**Slc5a2 (Sodium/glucose cotransporter 2), Mus musculus**

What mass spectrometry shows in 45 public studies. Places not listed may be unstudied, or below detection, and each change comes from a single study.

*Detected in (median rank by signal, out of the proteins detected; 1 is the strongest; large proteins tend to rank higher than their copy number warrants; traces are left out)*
• kidney tubules | rank 230 of 6100 (2 studies, 210 to 260)
• urine | rank 150 of 640 (3 studies, 150 to 370)
• kidney | rank 430 of 4800 (28 studies, middle half 350 to 760)
• glomerulus | rank 930 of 4100 (4 studies, 490 to 1500)
• kidney cortex | rank 770 of 1700 (2 studies, 330 to 1200)
• kidney glomerulus | rank 2900 of 8800 (1 study)
• glomeruli | rank 4300 of 9700 (1 study)

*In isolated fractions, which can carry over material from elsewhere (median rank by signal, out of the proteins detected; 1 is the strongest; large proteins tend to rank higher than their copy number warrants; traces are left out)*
• kidney, integral membranes | rank 150 of 1700 (1 study)
• kidney, extracted fraction | rank 280 of 2300 (1 study)
• kidney, nuclear extract | rank 1700 of 7200 (1 study)

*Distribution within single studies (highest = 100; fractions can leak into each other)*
• kidney 100, liver 21, brain 18
• kidney 100
• kidney 100, liver 11, brain 10

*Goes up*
• kidney of C57BL/6J mice; 4 weeks vs 1 week of age: 6-fold (n=10)

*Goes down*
• kidney lysosomal fractions of mice; AEP knockout vs wild type: 2.2-fold (n=3)
• kidney of adult mice; unilateral ureteral obstruction vs sham operation: 120-fold (n=5)
• extracted fraction of kidneys from mice; Pkd1nl/nl vs wild type: 2.1-fold (n=4)
• kidney of mice with hepatocyte-specific Uox deletion and control mice; liver-specific Uox knockout vs control: 1.9-fold (n=6)

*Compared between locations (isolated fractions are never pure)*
• Mus musculus; kidney vs brain: 5.4-fold higher (n=2)
• Mus musculus; kidney vs brain: 9.9-fold higher (n=2)
• Mus musculus nuclear extract; kidney vs liver, ZT4: quantified only in Kidney ZT4 (n=3)
• Mus musculus nuclear extract; kidney vs liver, ZT7: quantified only in Kidney ZT7 (n=3)
• Mus musculus nuclear extract; kidney vs liver, ZT10: quantified only in Kidney ZT10 (n=3)
• Mus musculus; lung vs kidney: quantified only in kidney (n=3)